**vma6 (V-type proton ATPase subunit d), Schizosaccharomyces pombe**

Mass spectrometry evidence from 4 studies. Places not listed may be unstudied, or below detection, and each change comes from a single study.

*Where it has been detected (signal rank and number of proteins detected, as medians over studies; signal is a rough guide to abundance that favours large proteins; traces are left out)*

cultured cells: no. 680 of 2400 (3 studies, 630 to 830)

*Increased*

Schizosaccharomyces pombe whole-cell lysates; phosphate-free medium for 8 h vs before starvation: 1.4×
Schizosaccharomyces pombe whole-cell lysates; phosphate-free medium for 12 h vs before starvation: 1.5×
Schizosaccharomyces pombe whole-cell lysates; phosphate-free medium for 24 h vs before starvation: 1.8×